Title: Plasmodium falciparum PF3D7_0501500, Rhoptry-associated protein 3

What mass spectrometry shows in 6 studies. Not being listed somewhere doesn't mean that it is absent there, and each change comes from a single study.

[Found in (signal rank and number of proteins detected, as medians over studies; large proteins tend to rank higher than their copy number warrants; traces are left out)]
cultured cells (Plasmodium falciparum with Homo sapiens) [#66 of 2500 (1 study)]
gametocytes [#210 of 4300 (1 study)]
asexual blood stage (Plasmodium falciparum with Homo sapiens) [#340 of 5900 (1 study)]
cultured cells [#270 of 3500 (3 studies, 180 to 460)]

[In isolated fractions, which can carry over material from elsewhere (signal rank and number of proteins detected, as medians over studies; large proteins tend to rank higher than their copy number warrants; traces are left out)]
gametocytes, 25-35% sucrose fraction [#280 of 1600 (1 study)]
gametocytes, 35-45% sucrose fraction [#370 of 1700 (1 study)]
gametocytes, 45-60% sucrose fraction [#410 of 1700 (1 study)]

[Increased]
DPL deletion vs wild type, day 9, in Plasmodium falciparum IGP2 gametocytes in cultured human red blood cells: 1.9-fold (n=4)